**protein-tyrosine-phosphatase (PTPRD), Macaca fascicularis [A0A2K5V168]**

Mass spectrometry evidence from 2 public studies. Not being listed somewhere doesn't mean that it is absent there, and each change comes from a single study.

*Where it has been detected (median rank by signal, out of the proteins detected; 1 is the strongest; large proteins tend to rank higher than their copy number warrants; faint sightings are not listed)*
cerebral cortex | rank 680 of 5300 (1 study)
spinal cord | rank 940 of 5200 (1 study)

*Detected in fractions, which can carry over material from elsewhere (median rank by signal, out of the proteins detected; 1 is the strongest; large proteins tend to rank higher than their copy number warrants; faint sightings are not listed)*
cerebral cortex, synaptosomes | rank 670 of 7900 (1 study)